# Saccharomyces cerevisiae PHM8, Phosphate metabolism protein 8

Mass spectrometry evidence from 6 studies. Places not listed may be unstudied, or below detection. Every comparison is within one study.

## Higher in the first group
rpn4 deletion vs wild type, both untreated — wild-type Saccharomyces cerevisiae cells grown in SCD medium — 2.2× (n=4)
37 °C for 30 min vs 25 °C — soluble fraction of Saccharomyces cerevisiae cultures — 4.7× (n=6)
37 °C for 60 min vs 25 °C, Hsf1-depleted Msn2/4-deleted cells — Saccharomyces cerevisiae cells — quantified only in Mutant soluble 37C (n=3)
desiccated and rehydrated soluble fraction vs total lysate — clarified lysate of Saccharomyces cerevisiae BY4742 cells from log-phase culture — 1.5× (n=3)

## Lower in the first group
rrp6 deletion vs wild type, both naive — Saccharomyces cerevisiae BY4741 rrp6 deletion cells vs Saccharomyces cerevisiae BY4741 wild-type cells — 1.7× (n=4)

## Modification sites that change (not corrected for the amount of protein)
S292 phosphorylation (P40025): rapamycin for 1 h vs untreated, in npr1 deletion cells — Saccharomyces cerevisiae cells grown in synthetic dextrose complete medium — 3.3× higher (n=3)